**Homo sapiens ITM2A, Integral membrane protein 2A**

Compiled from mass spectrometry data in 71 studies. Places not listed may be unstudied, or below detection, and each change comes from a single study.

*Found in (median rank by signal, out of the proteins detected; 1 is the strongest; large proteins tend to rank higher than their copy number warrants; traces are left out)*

* MOLT-16 cells; no. 840 of 3400 (1 study)
* LOUCY cells; no. 900 of 3600 (1 study)
* PEER cells; no. 960 of 3400 (1 study)
* CCRF-CEM cells; no. 1100 of 3600 (1 study)
* KBM-7 cells; no. 1800 of 7500 (1 study)
* KG-1a cells; no. 1700 of 6000 (1 study)
* VCaP cells; no. 1800 of 6300 (2 studies, 690 to 2900)
* HSB-2 cells; no. 1400 of 3300 (1 study)
* TEX cells; no. 2000 of 6800 (1 study)
* P12-ICHIKAWA cells; no. 1500 of 3300 (1 study)
* KG-1 cells; no. 2000 of 6000 (1 study)
* HAP1 cells; no. 2300 of 7100 (8 studies, middle half 1800 to 3400)
* A673 cells; no. 2200 of 5900 (2 studies, 1400 to 2900)
* articular chondrocytes; no. 2400 of 7200 (1 study)
* T cells; no. 2200 of 5400 (1 study)
* CD4+ T cells; no. 2700 of 7700 (2 studies, 530 to 4900)
* MOLT-4 cells; no. 2400 of 5600 (2 studies, 1900 to 2800)
* HL-60 cells; no. 2000 of 3700 (2 studies, 710 to 3300)
* ME-1 cells; no. 2600 of 5800 (1 study)
* temporal artery; no. 2400 of 4200 (1 study)
* Ewing sarcoma xenograft tumors (Homo sapiens with Mus musculus); no. 3000 of 5600 (1 study)
* Jurkat cells; no. 3500 of 7500 (9 studies, middle half 2400 to 4700)
* CD4+ CAR-T cells; no. 3100 of 5100 (1 study)
* Kasumi-1 cells; no. 3000 of 4500 (1 study)
* embryonic stem cells; no. 4400 of 7200 (1 study)
* Ewing sarcoma cells; no. 4500 of 7300 (1 study)
* K562 cells; no. 4800 of 7700 (5 studies, 2400 to 5200)
* exocrine pancreas; no. 4500 of 6700 (1 study)
* cultured cancer cells; no. 5100 of 8300 (1 study)
* JJN-3 cells; no. 5300 of 8400 (1 study)
* prefrontal cortex; no. 5500 of 8500 (1 study)
* induced pluripotent stem cells; no. 5400 of 7800 (1 study)
* iPSC-derived cardiomyocytes; no. 6800 of 11000 (1 study)

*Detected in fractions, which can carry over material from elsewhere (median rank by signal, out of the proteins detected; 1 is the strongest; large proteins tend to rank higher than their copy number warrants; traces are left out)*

* KG-1a cells, SMA-resistant membranes; no. 190 of 2700 (1 study)
* K562 cells, extracellular vesicles; no. 190 of 1200 (1 study)
* K562 cells, lysosomal insoluble fraction; no. 390 of 3600 (1 study)
* OMM2.5 cells, extracellular vesicles; no. 470 of 1600 (1 study)
* Jurkat cells, extracellular vesicles; no. 940 of 3600 (1 study)

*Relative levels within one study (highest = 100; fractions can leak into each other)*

* bone cancer cell lines 100, pleura cancer cell lines 4
* KG-1a cells 100, KG-1 cells 74, ME-1 cells 48, SET-2 cells 12, down to PLB-985 cells 3
* BE-13 cells 100, CCRF-CEM cells 69, COG-LL-317 cells 69, MOLT-16 cells 67, down to KARPAS-45 cells 3

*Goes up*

* human EW-1 Ewing sarcoma cells with doxycycline-inducible EWSR1-FLI1 shRNA; doxycycline-induced EWSR1-FLI1 knockdown vs untreated: 1.9x (n=3)
* human EW-3 Ewing sarcoma cells with doxycycline-inducible EWSR1-ERG shRNA; doxycycline-induced EWSR1-ERG knockdown vs untreated: 1.8x (n=3)
* human Hap1 cells; chloroquine vs untreated: 15x (n=2)
* human Hap1 cells; chloroquine vs untreated, both DDI2 knockout: 9x (n=2)
* human Jurkat T cells; activation for 18 h vs unstimulated: 2.4x (n=3)
* human K562 leukemia cells; CDS2 knockout vs control sgRNA: 3.9x (n=4)
* lysosomes isolated by Lyso-IP from human K562 CRISPRi cells (total lysosomal extract); ATP6V1E1 knockdown vs non-targeting control: 8.2x (n=3)
* human MHH-ES-1 Ewing sarcoma cells with doxycycline-inducible EWSR1-FLI1 shRNA; doxycycline-induced EWSR1-FLI1 knockdown vs untreated: 2.1x (n=3)
* human OCI-Ly18 diffuse large B cell lymphoma cells; EZH2 inhibitor vs DMSO: 1.5x (n=4)
* human OCI-Ly18 diffuse large B cell lymphoma cells; DOT1L inhibitor plus EZH2 inhibitor vs DMSO: 2.8x (n=4)
* human POE Ewing sarcoma cells with doxycycline-inducible EWSR1-FLI1 shRNA; doxycycline-induced EWSR1-FLI1 knockdown vs untreated: 1.8x (n=3)
* human RH-1 Ewing sarcoma cells with doxycycline-inducible EWSR1-FLI1 shRNA; doxycycline-induced EWSR1-FLI1 knockdown vs untreated: 2.6x (n=3)
* human SH-SY5Y neuroblastoma cells; FT671 vs DMSO, undifferentiated: quantified only in Undiff FT671 (n=3)
* human UM-Chor1 chordoma cells expressing Cas9; TBXT-inhibiting DARPin D4 vs control DARPin E3_5, both with non-targeting sgRNA: 1.6x (n=3)

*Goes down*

* human Calu-3 lung adenocarcinoma cells; ancestral SARS-CoV-2 (3 days) vs UV-inactivated ancestral virus: 1.4x (n=3)
* human Calu-3 lung adenocarcinoma cells; ancestral SARS-CoV-2 (3 days) vs not infected: 1.5x (n=3)
* human Calu-3 lung adenocarcinoma cells; alpha variant SARS-CoV-2 (3 days) vs not infected: 1.6x (n=3)
* human Calu-3 lung adenocarcinoma cells; ancestral SARS-CoV-2 (7 days) vs UV-inactivated ancestral virus: 1.4x (n=3); this study has 2 more such comparisons
* human EW-7 Ewing sarcoma cells with doxycycline-inducible EWSR1-FLI1 shRNA; doxycycline-induced EWSR1-FLI1 knockdown vs untreated: 3.2x (n=3)
* human HAP1 cells; USP18 knockout vs wild type, both treated with IFN: 2.3x (n=3)
* human HAP1 cells; NUP58 hypomorphic mutant clones vs empty vector control, both early passage: 1.7x (n=3)
* human HL-60 acute myeloid leukemia cells; venetoclax-azacitidine resistant subline vs parental: 3.6x (n=4)
* H9 human embryonic stem cells differentiating into induced neurons by NGN2 induction; day 6 vs day 0 of neuronal differentiation: 1.9x (n=2)
* H9 human embryonic stem cells differentiating into induced neurons by NGN2 induction; day 8 vs day 0 of neuronal differentiation: 3.4x (n=2)
* H9 human embryonic stem cells differentiating into induced neurons by NGN2 induction; day 10 vs day 0 of neuronal differentiation: 4.6x (n=2)
* H9 human embryonic stem cells differentiating into induced neurons by NGN2 induction; day 12 vs day 0 of neuronal differentiation: 6.8x (n=2)
* human iPSC-derived cells carrying doxycycline-inducible NGN2, cultured feeder-free; day 7 of neuronal induction vs undifferentiated iPSCs: quantified only in iPSC (n=3)
* human iPSC-derived cells carrying doxycycline-inducible NGN2, cultured feeder-free; day 14 of neuronal induction vs undifferentiated iPSCs: quantified only in iPSC (n=3)
* human imatinib-resistant ImR K562 cells transduced with shRNA; LIN28A shRNA knockdown vs scrambled shRNA: 1.6x (n=3)
* human K562 cells stably transduced with a lentiviral vector; LIN28A overexpression vs empty vector: 1.6x (n=3)
* human VCaP prostate cancer cells after 2 days in hormone-deprived medium; 1 nM R1881 for 14 h vs DMSO: 2x (n=3)
* human VCaP prostate cancer cells after 2 days in hormone-deprived medium; 1 nM R1881 for 28 h vs DMSO: 2x (n=3)
* human VCaP prostate cancer cells; apalutamide vs vehicle control: 2.1x (n=2)

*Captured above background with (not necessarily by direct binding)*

* streptavidin pull-downs of miniTurbo proximity labelling in human KBM7 cells; APH1A-miniTurbo pull-down vs GFP-miniTurbo, both DMSO: 7.8x (n=3)

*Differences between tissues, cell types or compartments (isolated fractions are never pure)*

* Homo sapiens CD4+ T cells; membrane/organelle fraction vs cytosol, resting cells: 3x higher (n=3)
* cortical brain tissue of healthy adult humans; isolated cerebral vessels vs bulk cortical tissue: 17x higher (n=4)
* extracellular vesicles from conditioned medium of human Jurkat cells; 100,000 g pellet vs 10,000 g pellet: 2.7x higher (n=3)

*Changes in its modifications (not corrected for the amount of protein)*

* K243 acetylation (O43736): human HAP1 cells; HDAC3 knockout with catalytically inactive HDAC3 vs wild type: 2.3x lower (n=3)
* K37 ubiquitylation (GlyGly on lysine) (O43736): left atrial appendage tissue of patients undergoing cardiac valve surgery; atrial fibrillation vs sinus rhythm: 1.5x higher (n=3)
* K46 acetylation (O43736): human HAP1 cells; MS-275 (3 µM, 24 h) vs untreated: 1.5x lower (n=3)
* K46 acetylation (O43736): human HAP1 cells; catalytically inactive HDAC3 transgene vs wild type: 2.2x lower (n=3)
* K46 acetylation (O43736): human HAP1 cells; HDAC3 knockout with catalytically inactive HDAC3 vs wild type: 2.6x lower (n=3)